Proteome of Roseburia intestinalis in anaerobic mGAM culture with DMSO vehicle (1 to 218 of 1745)

Roseburia intestinalis is a butyrate-producing Firmicute of the human colon. Cultures were grown anaerobically in mGAM medium to exponential phase, then incubated for four hours with 0.2% DMSO. These cells serve as the solvent control for an experiment testing the sweetener component isosteviol and the antidepressant duloxetine.

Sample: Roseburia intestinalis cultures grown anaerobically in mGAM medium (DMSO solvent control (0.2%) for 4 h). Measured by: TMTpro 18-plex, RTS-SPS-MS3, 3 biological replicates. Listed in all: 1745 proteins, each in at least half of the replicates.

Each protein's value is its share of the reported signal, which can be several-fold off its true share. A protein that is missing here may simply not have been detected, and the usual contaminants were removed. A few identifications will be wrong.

Gene,Protein name,Abundance (%)
rplL,50S ribosomal protein L7/L12,0.56
ROSINTL182_08992,"ABC transporter, ATP-binding protein",0.54
ROSINTL182_07980,Putative ribosomal protein S1,0.51
cysK,Cysteine synthase A,0.48
ROSINTL182_05032,"Acyl-CoA dehydrogenase, C-terminal domain protein",0.46
ROSINTL182_05152,Glutamate dehydrogenase,0.45
rnfC,Ion-translocating oxidoreductase complex subunit C,0.41
ROSINTL182_07081,O-acetylhomoserine aminocarboxypropyltransferase/cysteine synthase,0.4
rplN,50S ribosomal protein L14,0.4
ROSINTL182_07874,Cys/Met metabolism PLP-dependent enzyme,0.39
fba,"Fructose-1,6-bisphosphate aldolase, class II",0.39
nifJ,Pyruvate synthase,0.39
atpA,ATP synthase subunit alpha,0.38
ROSINTL182_07733,4Fe-4S binding domain protein,0.38
ROSINTL182_09570,"Glycosyl hydrolase, family 43",0.38
ROSINTL182_07369,Chemotaxis protein CheA,0.38
rplS,50S ribosomal protein L19,0.36
ROSINTL182_05038,"3-hydroxyacyl-CoA dehydrogenase, NAD binding domain protein",0.36
rpsS,30S ribosomal protein S19,0.36
gap,Glyceraldehyde-3-phosphate dehydrogenase,0.35
rplV,50S ribosomal protein L22,0.34
etfA,Electron transfer flavoprotein FAD-binding domain protein,0.33
pckA,Phosphoenolpyruvate carboxykinase (ATP),0.33
nusA,Transcription termination/antitermination protein NusA,0.33
ilvC,Ketol-acid reductoisomerase (NADP(+)),0.33
atpF,ATP synthase subunit b,0.32
tsf,Elongation factor Ts,0.32
rplK,50S ribosomal protein L11,0.32
rpsE,30S ribosomal protein S5,0.31
rplA,50S ribosomal protein L1,0.3
ROSINTL182_07887,Bacterial pre-peptidase domain protein,0.3
atpD,ATP synthase subunit beta,0.3
rpsD,30S ribosomal protein S4,0.29
ROSINTL182_05210,SPFH/Band 7/PHB domain protein,0.29
pgk,Phosphoglycerate kinase,0.28
ROSINTL182_05804,"ABC transporter, substrate-binding protein, family 5",0.28
rpsC,30S ribosomal protein S3,0.27
ROSINTL182_06176,"Phosphoglucomutase/phosphomannomutase, alpha/beta/alpha domain II",0.27
ROSINTL182_08228,FAD binding domain in molybdopterin dehydrogenase,0.27
thrS,Threonine--tRNA ligase,0.27
aspS,Aspartate--tRNA ligase,0.27
rpsO,30S ribosomal protein S15,0.26
tig,Trigger factor,0.26
ROSINTL182_06071,"ABC transporter, solute-binding protein",0.26
alaS,Alanine--tRNA ligase,0.26
ROSINTL182_05448,"Alpha amylase, catalytic domain protein",0.25
atpG,ATP synthase gamma chain,0.25
ROSINTL182_06141,Uncharacterized protein,0.25
adk,Adenylate kinase,0.25
ROSINTL182_08129,Tetratricopeptide repeat protein,0.25
ROSINTL182_05482,"Phosphoglucomutase/phosphomannomutase, alpha/beta/alpha domain II",0.24
dnaN,Beta sliding clamp,0.24
tyrS,Tyrosine--tRNA ligase,0.24
hup,DNA-binding protein HU,0.24
ROSINTL182_05264,Cell envelope-like function transcriptional attenuator common domain protein,0.24
pfkA,ATP-dependent 6-phosphofructokinase,0.24
rplD,50S ribosomal protein L4,0.24
guaB,Inosine-5'-monophosphate dehydrogenase,0.24
rpsK,30S ribosomal protein S11,0.23
tpiA,Triosephosphate isomerase,0.23
asd,Aspartate-semialdehyde dehydrogenase,0.23
ROSINTL182_06293,Oleate hydratase,0.23
hisH,Imidazole glycerol phosphate synthase subunit HisH,0.23
ROSINTL182_08831,Polymer-forming cytoskeletal,0.23
ROSINTL182_07738,Putative chaperonin GroL,0.23
rplC,50S ribosomal protein L3,0.23
ROSINTL182_05720,Enoyl-CoA hydratase/isomerase family protein,0.23
ROSINTL182_05655,Histidyl-tRNA synthetase,0.23
ppdK,"Pyruvate, orthophosphate dikinase",0.23
ROSINTL182_06118,"Putative calcium-translocating P-type ATPase, PMCA-type",0.23
serS,Seryl-tRNA synthetase,0.22
cysS,Cysteine--tRNA ligase,0.22
ROSINTL182_08991,TOBE domain protein,0.22
ROSINTL182_06610,TSCPD domain-containing protein,0.22
ROSINTL182_05031,Electron transfer flavoprotein domain protein,0.22
ROSINTL182_06950,Rubredoxin,0.21
rfbB,"dTDP-glucose 4,6-dehydratase",0.21
flhF,Flagella-associated GTP-binding protein,0.21
prs,Phosphoribosyl pyrophosphate synthase,0.21
ROSINTL182_08669,NifU_N domain-containing protein,0.21
greA,Transcription elongation factor GreA,0.2
guaA,GMP synthase [glutamine-hydrolyzing],0.2
ROSINTL182_06046,Hemerythrin HHE cation binding domain protein,0.2
ilvA,Threonine ammonia-lyase,0.2
glyS,Glycine--tRNA ligase,0.2
ppk,Polyphosphate kinase,0.2
minD,Cell division inhibitor MinD,0.2
ROSINTL182_06495,"ABC transporter, solute-binding protein",0.2
ROSINTL182_08148,Carbamate kinase,0.2
purD,Phosphoribosylamine--glycine ligase,0.2
argS,Arginine--tRNA ligase,0.2
ROSINTL182_07680,"ABC transporter, substrate-binding protein, family 3",0.2
ROSINTL182_06796,Glycosyl hydrolase family 38 N-terminal domain protein,0.2
rplM,50S ribosomal protein L13,0.2
ROSINTL182_08670,GGGtGRT protein,0.2
argG,Argininosuccinate synthase,0.2
ROSINTL182_05033,"3-hydroxyacyl-CoA dehydrogenase, C-terminal domain protein",0.2
pnp,Polyribonucleotide nucleotidyltransferase,0.19
ROSINTL182_05453,"Glycosyl hydrolase family 65, N-terminal domain protein",0.19
ROSINTL182_08428,"Alcohol dehydrogenase, iron-dependent",0.19
ROSINTL182_07121,Butyryl-CoA:acetate CoA-transferase,0.19
ackA,Acetate kinase,0.19
ROSINTL182_07847,HPr domain-containing protein,0.19
gpmI,"2,3-bisphosphoglycerate-independent phosphoglycerate mutase",0.19
ROSINTL182_06252,Glycosyl hydrolase family 25,0.19
ROSINTL182_08623,UTP--glucose-1-phosphate uridylyltransferase,0.19
ROSINTL182_07986,Conserved carboxylase domain protein,0.19
ROSINTL182_06378,Metal-dependent carboxypeptidase,0.19
pyrB,Aspartate carbamoyltransferase,0.19
rpsG,30S ribosomal protein S7,0.19
ROSINTL182_05545,Uncharacterized protein,0.19
lysS,Lysine--tRNA ligase,0.19
ROSINTL182_05456,"ABC transporter, solute-binding protein",0.19
ROSINTL182_05039,Acetyl-CoA C-acetyltransferase,0.18
fhs,Formate--tetrahydrofolate ligase,0.18
rplJ,50S ribosomal protein L10,0.18
raiA,Ribosome hibernation promoting factor,0.18
ROSINTL182_07734,Fe_hyd_lg_C domain-containing protein,0.18
ROSINTL182_06606,Metallo-beta-lactamase domain protein,0.18
ROSINTL182_08495,"RNA methyltransferase, TrmH family, group 3",0.18
ROSINTL182_05715,"Glycosyltransferase, group 2 family protein",0.18
purC,Phosphoribosylaminoimidazole-succinocarboxamide synthase,0.18
mreB,Cell shape-determining protein MreB,0.18
ROSINTL182_09001,ABC transporter permease,0.18
ROSINTL182_08897,SufB/sufD domain protein,0.18
cbiK,Cobalt chelatase (CbiK),0.18
ROSINTL182_05062,Carbohydrate diacid regulator,0.18
dapF,Diaminopimelate epimerase,0.18
ROSINTL182_05508,D-galactose-binding periplasmic protein,0.18
rplE,50S ribosomal protein L5,0.17
rpoB,DNA-directed RNA polymerase subunit beta,0.17
ROSINTL182_08501,Fibronectin type III domain protein,0.17
gyrB,DNA gyrase subunit B,0.17
rplI,50S ribosomal protein L9,0.17
ROSINTL182_06516,"Thiamine pyrophosphate enzyme, central domain protein",0.17
ROSINTL182_06200,"Alpha amylase, catalytic domain protein",0.17
rplQ,50S ribosomal protein L17,0.17
ROSINTL182_05449,"Glycosyl hydrolase, family 31",0.17
glgD,"Glucose-1-phosphate adenylyltransferase, GlgD subunit",0.17
ddl,D-alanine--D-alanine ligase,0.16
ROSINTL182_08085,"Aminotransferase, class V",0.16
rpsF,30S ribosomal protein S6,0.16
ROSINTL182_08607,"Transketolase, pyridine binding domain protein",0.16
trpS,Tryptophan--tRNA ligase,0.16
ROSINTL182_06861,"Efflux ABC transporter, permease protein",0.16
ffh,Signal recognition particle protein,0.16
ROSINTL182_08963,Elongation factor G domain protein,0.16
ROSINTL182_08884,Uncharacterized protein,0.16
ROSINTL182_07682,"ABC transporter, ATP-binding protein",0.16
ROSINTL182_07657,ParB-like protein,0.16
ROSINTL182_06663,Type IV pilus assembly protein PilZ,0.16
hflB,ATP-dependent zinc metalloprotease FtsH,0.16
ROSINTL182_06542,PS_pyruv_trans domain-containing protein,0.16
glnA,"Glutamate--ammonia ligase, catalytic domain protein",0.16
pyrE,Orotate phosphoribosyltransferase,0.16
ROSINTL182_08665,Bacterial transferase hexapeptide repeat protein,0.15
ROSINTL182_06685,Glucokinase,0.15
ROSINTL182_05732,Uncharacterized protein,0.15
ROSINTL182_07649,R3H domain protein,0.15
ROSINTL182_06859,"Efflux transporter, RND family, MFP subunit",0.15
rpsJ,30S ribosomal protein S10,0.15
ROSINTL182_08894,"Putative glycogen debranching enzyme, archaeal type",0.15
ROSINTL182_07818,Methyl-accepting chemotaxis protein signaling domain protein,0.15
ROSINTL182_08853,Methyl-accepting chemotaxis protein signaling domain protein,0.15
pta,Phosphate acetyltransferase,0.15
ROSINTL182_06310,ATPase family associated with various cellular activities (AAA),0.15
ROSINTL182_06217,Chromosome partition protein Smc,0.15
plsX,Phosphate acyltransferase,0.15
fliD,Filament cap protein,0.15
ROSINTL182_05539,Peptidyl-prolyl cis-trans isomerase,0.15
glgA,Starch synthase,0.15
tuf,Elongation factor Tu,0.15
thrC,Threonine synthase,0.15
proC,Pyrroline-5-carboxylate reductase,0.14
rplB,50S ribosomal protein L2,0.14
rpmA,50S ribosomal protein L27,0.14
gltA,"Glutamate synthase (NADPH), homotetrameric",0.14
ROSINTL182_08302,Membrane-associated protease 1,0.14
ROSINTL182_05230,Histidine triad domain protein,0.14
nifU,"Fe-S iron-sulfur cluster assembly protein, NifU family",0.14
ROSINTL182_06489,Single-stranded DNA-binding protein,0.14
ROSINTL182_05247,Flagellin,0.14
ROSINTL182_05626,Stage 0 sporulation protein A homolog,0.14
ROSINTL182_07388,Flagellar basal body protein,0.14
ROSINTL182_07837,6-phosphogluconolactonase,0.14
hpt,Hypoxanthine phosphoribosyltransferase,0.14
ROSINTL182_07728,DUF1490 domain-containing protein,0.14
ROSINTL182_05904,"Glycosyl hydrolase, family 88",0.14
ROSINTL182_06973,Fibronectin type III domain protein,0.14
ROSINTL182_06049,CobW/P47K family protein,0.14
clpB,Chaperone protein ClpB,0.14
codY,GTP-sensing transcriptional pleiotropic repressor CodY,0.14
ROSINTL182_06520,"Glycosyltransferase, family 8",0.14
rfbC,"dTDP-4-dehydrorhamnose 3,5-epimerase",0.14
ychF,Ribosome-binding ATPase YchF,0.14
leuS,Leucine--tRNA ligase,0.14
ROSINTL182_05260,Aconitase domain protein,0.14
ROSINTL182_08608,"Transketolase, thiamine diphosphate binding domain protein",0.13
dapL,LL-diaminopimelate aminotransferase,0.13
ROSINTL182_07978,Leucine Rich Repeat protein,0.13
ROSINTL182_06357,Peptidylprolyl isomerase,0.13
pgi,Glucose-6-phosphate isomerase,0.13
argJ,Arginine biosynthesis bifunctional protein ArgJ,0.13
argC,N-acetyl-gamma-glutamyl-phosphate reductase,0.13
rpsB,30S ribosomal protein S2,0.13
ROSINTL182_06136,"Glycosyl hydrolase, family 31",0.13
rpoC,DNA-directed RNA polymerase subunit beta',0.13
infB,Translation initiation factor IF-2,0.13
ROSINTL182_07685,Bacteriocin-type signal sequence,0.13
fabD,Malonyl CoA-acyl carrier protein transacylase,0.13
ROSINTL182_08083,Cold-shock DNA-binding domain protein,0.13
dnaK,Chaperone protein DnaK,0.13
ROSINTL182_05050,Homoserine dehydrogenase,0.13
ROSINTL182_07856,"ABC transporter, permease protein",0.13
rpoZ,DNA-directed RNA polymerase subunit omega,0.13
rplU,50S ribosomal protein L21,0.13
phnD,"Phosphate/phosphite/phosphonate ABC transporter, periplasmic binding protein",0.13
ROSINTL182_06353,Aldose 1-epimerase,0.13

Ribosomal proteins, glycolytic enzymes such as fructose-bisphosphate aldolase, glyceraldehyde-3-phosphate dehydrogenase and phosphoglycerate kinase, and F-type ATP synthase subunits rank high. Pyruvate:ferredoxin oxidoreductase (NifJ) and the Rnf complex subunit RnfC are also prominent, which fits ferredoxin-based energy metabolism in a strict anaerobe.